Title: MCAM Melanoma cell adhesion molecule in Felis catus

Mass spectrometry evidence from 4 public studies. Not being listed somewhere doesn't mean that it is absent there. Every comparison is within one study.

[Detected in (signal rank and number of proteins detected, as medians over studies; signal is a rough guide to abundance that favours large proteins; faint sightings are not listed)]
oocytes; rank 430 of 3200 (1 study)
blood serum; rank 630 of 1600 (1 study)
renal medulla; rank 1100 of 2400 (1 study)
connective tissue; rank 1100 of 1800 (1 study)
renal cortex; rank 1600 of 2600 (1 study)